## Bordetella pertussis dadX (Alanine racemase)

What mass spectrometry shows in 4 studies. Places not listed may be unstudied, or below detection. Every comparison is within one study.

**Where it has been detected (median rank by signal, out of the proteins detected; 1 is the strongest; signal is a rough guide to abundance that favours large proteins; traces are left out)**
cultured cells: rank 690 of 1500 (3 studies, 670 to 880)

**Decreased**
Bordetella pertussis Tohama I cultured in Steiner-Scholte medium | hfq deletion vs wild type, both in iron-replete medium | 4.4x (n=4)
Bordetella pertussis Tohama I cultured in Steiner-Scholte medium | hfq deletion vs wild type, both in iron-depleted medium | quantified only in WT iron-depleted (n=4)
Bordetella pertussis Tohama I cultured in Steiner-Scholte medium | iron-depleted vs iron-replete medium, wild type | 4x (n=4)
Bordetella pertussis Tohama I cultured in Steiner-Scholte medium | iron-depleted vs iron-replete medium, hfq mutant | quantified only in hfq mutant iron-replete (n=4)